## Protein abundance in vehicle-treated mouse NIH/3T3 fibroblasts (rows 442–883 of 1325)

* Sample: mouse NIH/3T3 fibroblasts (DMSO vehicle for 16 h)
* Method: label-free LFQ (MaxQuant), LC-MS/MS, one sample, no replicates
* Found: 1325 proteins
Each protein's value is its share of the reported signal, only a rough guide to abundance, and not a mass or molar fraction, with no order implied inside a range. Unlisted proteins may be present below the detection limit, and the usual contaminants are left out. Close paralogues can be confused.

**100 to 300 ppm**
Acetoacetyl-CoA synthetase (Aacs); ATP-binding cassette sub-family E member 1 (Abce1); Short-chain specific acyl-CoA dehydrogenase, mitochondrial (Acads); Cytosolic acyl coenzyme A thioester hydrolase (Acot7); Alpha-centractin (Actr1a); Acireductone dioxygenase (Adi1); Adenosine kinase (Adk); Adenylosuccinate lyase (Adsl); Ahnak2; Aminoacyl tRNA synthase complex-interacting multifunctional protein 1 (Aimp1); Delta-aminolevulinic acid dehydratase (Alad); Delta-1-pyrroline-5-carboxylate synthase (Aldh18a1); Aldehyde dehydrogenase, mitochondrial (Aldh2); 4-trimethylaminobutyraldehyde dehydrogenase (Aldh9a1); Annexin A8 (Anxa8); ADP-ribosylation factor 1 (Arf1/Arf3).
Actin-related protein 2/3 complex subunit 1B (Arpc1b); Actin-related protein 2/3 complex subunit 4 (Arpc4); Actin-related protein 2/3 complex subunit 5 (Arpc5); V-type proton ATPase subunit B, brain isoform (Atp6v1b2); V-type proton ATPase subunit G 1 (Atp6v1g1); BAG family molecular chaperone regulator 3 (Bag3); Branched-chain-amino-acid aminotransferase, cytosolic (Bcat1); Myc box-dependent-interacting protein 1 (Bin1); eIF5-mimic protein 2 (Bzw1); Calcyclin-binding protein (Cacybp); F-actin-capping protein subunit alpha-1 (Capza1); Cysteine--tRNA ligase, cytoplasmic (Cars1); Caspase-3 (Casp3); Calpastatin (Cast); Catalase (Cat); Chromobox protein homolog 5 (Cbx5).
Hsp90 co-chaperone Cdc37 (Cdc37); Cell division control protein 42 homolog (Cdc42); Protein CDV3 (Cdv3); Craniofacial development protein 1 (Cfdp1); Cofilin-2 (Cfl2); Charged multivesicular body protein 4b (Chmp4b); Anamorsin (Ciapin1); Chloride intracellular channel protein 4 (Clic4); COP9 signalosome complex subunit 2 (Cops2); COP9 signalosome complex subunit 5 (Cops5); Coatomer subunit zeta-1 (Copz1); Copine-1 (Cpne1); Adapter molecule crk (Crk); Cold shock domain-containing protein E1 (Csde1); Cysteine and glycine-rich protein 1 (Csrp1); Cysteine and glycine-rich protein 2 (Csrp2).
Lysosomal protective protein (Ctsa); Drebrin-like protein (Dbnl); m7GpppX diphosphatase (Dcps); Probable ATP-dependent RNA helicase DDX17 (Ddx17); Nucleolar RNA helicase 2 (Ddx21); Dihydrofolate reductase (Dhfr); ATP-dependent RNA helicase DHX15 (Dhx15); Dihydrolipoyllysine-residue succinyltransferase component of 2-oxoglutarate dehydrogenase complex, mitochondrial (Dlst); DnaJ homolog subfamily A member 1 (Dnaja1); DnaJ homolog subfamily A member 2 (Dnaja2); DnaJ homolog subfamily C member 8 (Dnajc8); Dipeptidyl peptidase 3 (Dpp3); Protein dpy-30 homolog (Dpy30); Dihydropyrimidinase-like 3 (Dpysl3); Dynein light chain roadblock-type 1 (Dynlrb1); E9PVC9.
Enoyl-CoA hydratase, mitochondrial (Echs1); Enoyl-CoA delta isomerase 1, mitochondrial (Eci1); Eukaryotic translation initiation factor 2 subunit 1 (Eif2s1); Eukaryotic translation initiation factor 2 subunit 2 (Eif2s2); Eukaryotic translation initiation factor 3 subunit A (Eif3a); Eukaryotic translation initiation factor 3 subunit D (Eif3d); Eukaryotic translation initiation factor 3 subunit H (Eif3h); Eukaryotic translation initiation factor 3 subunit I (Eif3i); Eukaryotic translation initiation factor 3 subunit M (Eif3m); Eukaryotic initiation factor 4A-III (Eif4a3); Eukaryotic translation initiation factor 5 (Eif5); Elongin-C (Eloc); Endoplasmic reticulum resident protein 29 (Erp29); Endoplasmic reticulum resident protein 44 (Erp44); Fibulin-2 (Fbln2); Peptidyl-prolyl cis-trans isomerase FKBP1A (Fkbp1a).
Peptidyl-prolyl cis-trans isomerase FKBP2 (Fkbp2); Peptidyl-prolyl cis-trans isomerase FKBP9 (Fkbp9); Fibronectin (Fn1); Ferritin light chain 1 (Ftl1); Far upstream element-binding protein 1 (Fubp1); RNA-binding protein FUS (Fus); Elongation factor G, mitochondrial (Gfm1); GDP-L-fucose synthase (Gfus); Lactoylglutathione lyase (Glo1); Glutaminase kidney isoform, mitochondrial (Gls); GDP-mannose 4,6 dehydratase (Gmds); GMP synthase [glutamine-hydrolyzing] (Gmps); N-acetylglucosamine-6-sulfatase (Gns); GrpE protein homolog 1, mitochondrial (Grpel1); Glutathione reductase, mitochondrial (Gsr); Glutathione S-transferase Mu 1 (Gstm1).
Histone H1.0 (H1-0); Vigilin (Hdlbp); Heterogeneous nuclear ribonucleoproteins C1/C2 (Hnrnpc); Heterogeneous nuclear ribonucleoprotein D-like (Hnrnpdl); Heterogeneous nuclear ribonucleoprotein H (Hnrnph1); Heterogeneous nuclear ribonucleoprotein L (Hnrnpl); Heat shock factor-binding protein 1 (Hsbp1); Heat shock 70 kDa protein 4L (Hspa4l); Huntingtin-interacting protein K (Hypk); Inosine-5'-monophosphate dehydrogenase 1 (Impdh1); Ras GTPase-activating-like protein IQGAP1 (Iqgap1); Jupiter microtubule associated homolog 1 (Jpt1); Jupiter microtubule associated homolog 2 (Jpt2); Importin subunit alpha-1 (Kpna2); Laminin subunit beta-1 (Lamb1); Laminin subunit gamma-1 (Lamc1).
Leucine--tRNA ligase, cytoplasmic (Lars1); LIM domain and actin-binding protein 1 (Lima1); Lamin-B1 (Lmnb1); Lipoma-preferred partner homolog (Lpp); Alpha-2-macroglobulin receptor-associated protein (Lrpap1); Leucine-rich repeat flightless-interacting protein 1 (Lrrfip1); U6 snRNA-associated Sm-like protein LSm2 (Lsm2); Leukotriene A-4 hydrolase (Lta4h); Putative RNA-binding protein Luc7-like 2 (Luc7l2); Mesencephalic astrocyte-derived neurotrophic factor (Manf); Myristoylated alanine-rich C-kinase substrate (Marcks); DNA replication licensing factor MCM2 (Mcm2); DNA replication licensing factor MCM3 (Mcm3); DNA replication licensing factor MCM7 (Mcm7); NADP-dependent malic enzyme (Me1); Protein MEMO1 (Memo1).
LRP chaperone MESD (Mesd); Large ribosomal subunit protein bL12m (Mrpl12); Metallothionein-2 (Mt2); Monofunctional C1-tetrahydrofolate synthase, mitochondrial (Mthfd1l); MYG1 exonuclease (Myg1); N-alpha-acetyltransferase 50 (Naa50); Nicotinamide phosphoribosyltransferase (Nampt); Nucleosome assembly protein 1-like 4 (Nap1l4); Acyl carrier protein, mitochondrial (Ndufab1); Neurolysin, mitochondrial (Nln); Glycylpeptide N-tetradecanoyltransferase 1 (Nmt1); Non-POU domain-containing octamer-binding protein (Nono); Nucleoplasmin-3 (Npm3); Nardilysin (Nrdc); Nucleobindin-1 (Nucb1); Nucleobindin-2 (Nucb2).
NudC domain-containing protein 2 (Nudcd2); Osteoclast-stimulating factor 1 (Ostf1); Prolyl 4-hydroxylase subunit alpha-1 (P4ha1); Polyadenylate-binding protein (Pabpc4); Protein kinase C and casein kinase substrate in neurons protein 2 (Pacsin2); Platelet-activating factor acetylhydrolase IB subunit alpha2 (Pafah1b2); PALM2-AKAP2 fusion protein (Pakap); 28 kDa heat- and acid-stable phosphoprotein (Pdap1); Pyruvate dehydrogenase E1 component subunit alpha, somatic form, mitochondrial (Pdha1); Pyruvate dehydrogenase E1 component subunit beta, mitochondrial (Pdhb); Pyridoxal kinase (Pdxk); Astrocytic phosphoprotein PEA-15 (Pea15); Xaa-Pro dipeptidase (Pepd); Prefoldin subunit 5 (Pfdn5); Prefoldin subunit 6 (Pfdn6); 6-phosphogluconolactonase (Pgls).
Glycerol-3-phosphate phosphatase (Pgp); Presequence protease, mitochondrial (Pitrm1); Multifunctional procollagen lysine hydroxylase and glycosyltransferase LH3 (Plod3); Purine nucleoside phosphorylase (Pnp); Protein phosphatase 1 regulatory subunit 14B (Ppp1r14b); Protein phosphatase 1 regulatory subunit 7 (Ppp1r7); Serine/threonine-protein phosphatase 2A catalytic subunit alpha isoform (Ppp2ca/Ppp2cb); Protein phosphatase 3 catalytic subunit alpha (Ppp3ca); Glucosidase 2 subunit beta (Prkcsh); Proteasome subunit beta type-5 (Psmb5); 26S proteasome regulatory subunit 6B (Psmc4); 26S proteasome regulatory subunit 8 (Psmc5); 26S proteasome non-ATPase regulatory subunit 14 (Psmd14); 26S proteasome non-ATPase regulatory subunit 3 (Psmd3); 26S proteasome non-ATPase regulatory subunit 4 (Psmd4); Proteasome activator complex subunit 3 (Psme3).
Proteasome activator complex subunit 4 (Psme4); Phosphoserine phosphatase (Psph); Parathymosin (Ptms); Poly(U)-binding-splicing factor PUF60 (Puf60); Glycogen phosphorylase, brain form (Pygb); Dihydropteridine reductase (Qdpr); Ras-related protein Rab-1A (Rab1a); Ras-related protein Rab-7a (Rab7a); Rap1 GTPase-GDP dissociation stimulator 1 (Rap1gds1); Histone-binding protein RBBP4 (Rbbp4); RNA-binding protein 8A (Rbm8a); Retinol-binding protein 1 (Rbp1); Reticulocalbin-1 (Rcn1); Reticulocalbin-2 (Rcn2); Oligoribonuclease, mitochondrial (Rexo2); Large ribosomal subunit protein uL14 (Rpl23).
Large ribosomal subunit protein eL29 (Rpl29); Large ribosomal subunit protein eL33 (Rpl35a); Large ribosomal subunit protein eL36 (Rpl36); Large ribosomal subunit protein eL42 (Rpl36a); Large ribosomal subunit protein eL43 (Rpl37a); Large ribosomal subunit protein eL38 (Rpl38); Small ribosomal subunit protein uS15 (Rps13); Small ribosomal subunit protein uS8 (Rps15a); Small ribosomal subunit protein uS9 (Rps16); Small ribosomal subunit protein eS26 (Rps26); Ribosome-binding protein 1 (Rrbp1); RNA transcription, translation and transport factor protein (RTRAF); RuvB-like 1 (Ruvbl1); RuvB-like 2 (Ruvbl2); Sterol carrier protein 2 (Scp2); Retinoid-inducible serine carboxypeptidase (Scpep1).
Succinate dehydrogenase [ubiquinone] flavoprotein subunit, mitochondrial (Sdha); Septin-2 (Septin2); Splicing factor 1 (Sf1); Splicing factor, proline- and glutamine-rich (Sfpq); Small glutamine-rich tetratricopeptide repeat-containing protein alpha (Sgta); Adapter Sh3bgrl (Sh3bgrl); SH3 domain-binding glutamic acid-rich-like protein 3 (Sh3bgrl3); SH3 domain-containing kinase-binding protein 1 (Sh3kbp1); S-phase kinase-associated protein 1 (Skp1); Small nuclear ribonucleoprotein-associated protein B (Snrpb/Snrpn); Small nuclear ribonucleoprotein Sm D3 (Snrpd3); Small nuclear ribonucleoprotein E (Snrpe); NHP2-like protein 1 (Snu13); Sorting nexin-3 (Snx3); Superoxide dismutase [Mn], mitochondrial (Sod2); SPARC (Sparc).
Sepiapterin reductase (Spr); Spectrin beta chain, non-erythrocytic 1 (Sptbn1); Sequestosome-1 (Sqstm1); Serine/arginine-rich splicing factor 5 (Srsf5); Serine/arginine-rich splicing factor 6 (Srsf6); Serine/arginine-rich splicing factor 7 (Srsf7); Succinate--CoA ligase [GDP-forming] subunit beta, mitochondrial (Suclg2); TAR DNA-binding protein 43 (Tardbp); Threonine--tRNA ligase 1, cytoplasmic (Tars1); Tubulin-folding cofactor B (Tbcb); Testin (Tes); Mitochondrial import inner membrane translocase subunit Tim8 A (Timm8a1); Thymosin beta-4 (Tmsb4x); 182 kDa tankyrase-1-binding protein (Tnks1bp1); Tropomyosin beta chain (Tpm2); Nucleoprotein TPR (Tpr).
Transcription intermediary factor 1-beta (Trim28); Translin (Tsn); Tubulin alpha-1C chain (Tuba1c); Tubulin beta-2B chain (Tubb2b/Tubb2a); Elongation factor Tu, mitochondrial (Tufm); Thioredoxin domain-containing protein 12 (Txndc12); Thioredoxin reductase 1, cytoplasmic (Txnrd1); Splicing factor U2AF 65 kDa subunit (U2af2); SUMO-activating enzyme subunit 2 (Uba2); Ubiquitin-associated protein 2-like (Ubap2l); Ubiquitin-conjugating enzyme E2 D2 (Ube2d2/Ube2d3/Ube2d1); Ubiquitin-conjugating enzyme E2 N (Ube2n); Ubiquitin-conjugating enzyme E2 variant 1 (Ube2v1/Ube2v2); UBX domain-containing protein 1 (Ubxn1); UDP-glucose:glycoprotein glucosyltransferase 1 (Uggt1); Ubiquitin carboxyl-terminal hydrolase 14 (Usp14).
Ubiquitin carboxyl-terminal hydrolase 5 (Usp5); Valine--tRNA ligase (Vars1); Vacuolar protein sorting-associated protein 26A (Vps26a); Vacuolar protein sorting-associated protein 29 (Vps29); Y-box-binding protein 1 (Ybx1); Protein ZNRD2 (Znrd2).

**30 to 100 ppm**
Cytoplasmic aconitate hydratase (Aco1); Actin-like protein 6A (Actl6a); Proteasomal ubiquitin receptor ADRM1 (Adrm1); S-adenosylhomocysteine hydrolase-like protein 1 (Ahcyl1); A-kinase anchor protein 12 (Akap12); Mitochondrial 10-formyltetrahydrofolate dehydrogenase (Aldh1l2); Alpha-aminoadipic semialdehyde dehydrogenase (Aldh7a1); THO complex subunit 4 (Alyref/Alyref2); AP-2 complex subunit beta (Ap2b1/Ap1b1); DNA repair nuclease/redox regulator APEX1 (Apex1); ATP synthase F(1) complex subunit gamma, mitochondrial (Atp5f1c); V-type proton ATPase subunit E 1 (Atp6v1e1); Bcl-2-associated transcription factor 1 (Bclaf1); Biliverdin reductase A (Blvra); BolA-like protein 2 (Bola2); Mitotic checkpoint protein BUB3 (Bub3); Cullin-associated NEDD8-dissociated protein 1 (Cand1); Calpain-2 catalytic subunit (Capn2); Carbonyl reductase [NADPH] 3 (Cbr3); Coiled-coil-helix-coiled-coil-helix domain-containing protein 2 (Chchd2); Cytosolic non-specific dipeptidase (Cndp2); Protein canopy homolog 2 (Cnpy2).
Catechol O-methyltransferase (Comt); COP9 signalosome complex subunit 3 (Cops3); Cytochrome c oxidase subunit 5A, mitochondrial (Cox5a); Casein kinase II subunit beta (Csnk2b); Cleavage stimulation factor subunit 2 (Cstf2/Cstf2t); C-terminal-binding protein 1 (Ctbp1); Catenin alpha-1 (Ctnna1); Procathepsin L (Ctsl); Cytochrome c, somatic (Cycs); CYFIP-related Rac1 interactor B (Cyrib); Disabled homolog 2 (Dab2); DAZ-associated protein 1 (Dazap1); Drebrin (Dbn1); ATP-dependent RNA helicase DDX1 (Ddx1); Protein DEK (Dek); DnaJ homolog subfamily C member 7 (Dnajc7); Aspartyl aminopeptidase (Dnpep); Dynein light chain Tctex-type 1 (Dynlt1); Early endosome antigen 1 (Eea1); 116 kDa U5 small nuclear ribonucleoprotein component (Eftud2); Eukaryotic translation initiation factor 2A (Eif2a); Translation initiation factor eIF2B subunit gamma (Eif2b3).
Eukaryotic translation initiation factor 3 subunit C (Eif3c); Eukaryotic translation initiation factor 4 gamma 1 (Eif4g1); Zinc phosphodiesterase ELAC protein 2 (Elac2); Enolase-phosphatase E1 (Enoph1); Transcription and mRNA export factor ENY2 (Eny2); Phenylalanine--tRNA ligase beta subunit (Farsb); rRNA 2'-O-methyltransferase fibrillarin (Fbl); Flap endonuclease 1 (Fen1); Four and a half LIM domains protein 2 (Fhl2); Four and a half LIM domains protein 3 (Fhl3); Ferritin heavy chain (Fth1); Lysosomal alpha-glucosidase (Gaa); Galactokinase (Galk1); Glycine cleavage system H protein, mitochondrial (Gcsh); Rab GDP dissociation inhibitor alpha (Gdi1); Glyoxalase domain-containing protein 4 (Glod4); Glucosamine-6-phosphate deaminase 1 (Gnpda1); Glucosamine 6-phosphate N-acetyltransferase (Gnpnat1); Growth factor receptor-bound protein 2 (Grb2); Progranulin (Grn); Glutathione S-transferase A4 (Gsta4); Glutathione S-transferase Mu 5 (Gstm5).
Histone deacetylase 2 (Hdac2); 3-hydroxyisobutyryl-CoA hydrolase, mitochondrial (Hibch); Hexokinase-1 (Hk1); High mobility group protein HMGI-C (Hmga2); Heterogeneous nuclear ribonucleoprotein A0 (Hnrnpa0); Heat shock protein beta-8 (Hspb8); Inosine triphosphate pyrophosphatase (Itpa); Isovaleryl-CoA dehydrogenase, mitochondrial (Ivd); Alpha-ketoglutarate dehydrogenase component 4 (Kgd4); KH domain-containing, RNA-binding, signal transduction-associated protein 1 (Khdrbs1); Lysosome-associated membrane glycoprotein 2 (Lamp2); U6 snRNA-associated Sm-like protein LSm4 (Lsm4); U6 snRNA-associated Sm-like protein LSm8 (Lsm8); Luc7-like protein 3 (Luc7l3); Latexin (Lxn); MAGE family member A13 (Magea13); Protein mago nashi homolog (Magoh/Magohb); Microtubule-associated protein 1B (Map1b); Muscleblind-like protein 1 (Mbnl1/Mbnl2); DNA replication licensing factor MCM5 (Mcm5); NAD-dependent malic enzyme, mitochondrial (Me2); Methionine aminopeptidase 1 (Metap1).
3-mercaptopyruvate sulfurtransferase (Mpst); Major vault protein (Mvp); Myosin-10 (Myh10); Unconventional myosin-Ic (Myo1c); NEDD8-activating enzyme E1 regulatory subunit (Nae1); N-acetylneuraminate-9-phosphate synthase (Nans); NAD(P)H-hydrate epimerase (Naxe); Omega-amidase NIT2 (Nit2); NPC intracellular cholesterol transporter 2 (Npc2); NAD(P)H dehydrogenase [quinone] 1 (Nqo1); Nuclear migration protein nudC (Nudc); Cleavage and polyadenylation specificity factor subunit 5 (Nudt21); Protein O-GlcNAcase (Oga); Palladin (Palld); Poly(rC)-binding protein 2 (Pcbp2/Pcbp3); Phosphoenolpyruvate carboxykinase [GTP], mitochondrial (Pck2); Programmed cell death 6-interacting protein (Pdcd6ip); Prefoldin subunit 1 (Pfdn1); Prefoldin subunit 2 (Pfdn2); Prefoldin subunit 4 (Pfdn4); ATP-dependent 6-phosphofructokinase, platelet type (Pfkp); Profilin-2 (Pfn2).
14 kDa phosphohistidine phosphatase (Phpt1); Peptidyl-prolyl cis-trans isomerase NIMA-interacting 1 (Pin1); Peptidyl-prolyl cis-trans isomerase NIMA-interacting 4 (Pin4); Putative phospholipase B-like 2 (Plbd2); Mitochondrial-processing peptidase subunit beta (Pmpcb); Inorganic pyrophosphatase 2, mitochondrial (Ppa2); Peptidyl-prolyl cis-trans isomerase C (Ppic); Peptidyl-prolyl cis-trans isomerase H (Ppih); Protein phosphatase 1G (Ppm1g); Serine/threonine-protein phosphatase PP1-beta catalytic subunit (Ppp1cb); Protein phosphatase 1 regulatory subunit 12A (Ppp1r12a); Calcineurin subunit B type 1 (Ppp3r1); Peroxiredoxin-4 (Prdx4); cAMP-dependent protein kinase type I-alpha regulatory subunit (Prkar1a); Pre-mRNA-processing-splicing factor 8 (Prpf8); Phosphoribosyl pyrophosphate synthase-associated protein 1 (Prpsap1); Protein PRRC2C (Prrc2c); 26S proteasome non-ATPase regulatory subunit 5 (Psmd5); 26S proteasome non-ATPase regulatory subunit 8 (Psmd8); 26S proteasome non-ATPase regulatory subunit 9 (Psmd9); Proteasome activator complex subunit 1 (Psme1); Polypyrimidine tract-binding protein 1 (Ptbp1).
Serine/threonine-protein phosphatase 2A activator (Ptpa); Pseudouridylate synthase 7 homolog (Pus7); Glutamine--tRNA ligase (Qars1); Ras-related protein Rab-11B (Rab11b/Rab11a); Reticulocalbin-3 (Rcn3); Large ribosomal subunit protein eL15 (Rpl15); Small ribosomal subunit protein uS19 (Rps15); Small ribosomal subunit protein eS27-like (Rps27l); RNA-splicing ligase RtcB homolog (Rtcb); RWD domain-containing protein 1 (Rwdd1); SAP domain-containing ribonucleoprotein (Sarnp); Protein SEC13 homolog (Sec13); Serpin B5 (Serpinb5); Splicing factor 3A subunit 1 (Sf3a1); Splicing factor 3A subunit 3 (Sf3a3); Splicing factor 3B subunit 2 (Sf3b2); Splicing factor 3B subunit 5 (Sf3b5); U5 small nuclear ribonucleoprotein 200 kDa helicase (Snrnp200); Small nuclear ribonucleoprotein F (Snrpf); Small nuclear ribonucleoprotein G (Snrpg); Sperm-associated antigen 7 (Spag7); Sorcin (Sri).
Stathmin (Stmn1); DNA repair protein SWI5 homolog (Swi5); Transgelin (Tagln); Transcription elongation regulator 1 (Tcerg1); Treacle protein (Tcof1); Thyroid hormone receptor-associated protein 3 (Thrap3); Tropomodulin-3 (Tmod3); Transformer-2 protein homolog beta (Tra2b); Trafficking protein particle complex subunit 3 (Trappc3); Multifunctional methyltransferase subunit TRM112-like protein (Trmt112); Elongation factor Ts, mitochondrial (Tsfm); Tubulin--tyrosine ligase-like protein 12 (Ttll12); Splicing factor U2AF 35 kDa subunit (U2af1); NEDD8-activating enzyme E1 catalytic subunit (Uba3); Ubiquitin-associated protein 2 (Ubap2); Ubiquitin-conjugating enzyme E2 K (Ube2k); Ubiquilin-1 (Ubqln1); Ubiquilin-2 (Ubqln2); Ubiquilin-4 (Ubqln4); Ubiquitin carboxyl-terminal hydrolase isozyme L3 (Uchl3/Uchl4); Ubiquitin-fold modifier 1 (Ufm1); Synaptic vesicle membrane protein VAT-1 homolog (Vat1).
Tryptophan--tRNA ligase, cytoplasmic (Wars1); Xanthine dehydrogenase/oxidase (Xdh); 5'-3' exoribonuclease 2 (Xrn2); Zinc finger Ran-binding domain-containing protein 2 (Zranb2).